Arabidopsis thaliana At5g14030, Translocon-associated protein subunit beta

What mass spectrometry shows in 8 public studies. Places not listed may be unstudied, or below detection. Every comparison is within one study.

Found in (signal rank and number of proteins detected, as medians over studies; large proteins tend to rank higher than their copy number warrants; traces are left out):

- mature pollen [no. 170 of 3700 (1 study)]
- leaf trichomes [no. 490 of 940 (1 study)]
- leaf [no. 1000 of 1800 (4 studies, 630 to 1200)]

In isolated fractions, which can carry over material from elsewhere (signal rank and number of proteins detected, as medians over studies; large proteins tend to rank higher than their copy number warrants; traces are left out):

- inflorescence, nuclei-enriched extract [no. 660 of 3200 (1 study)]
- leaf, thylakoid membranes [no. 580 of 2000 (1 study)]

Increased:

- whole Arabidopsis thaliana plants | var1-1 mutant vs wild type, under cold stress at 12 °C | 1.7-fold (n=3)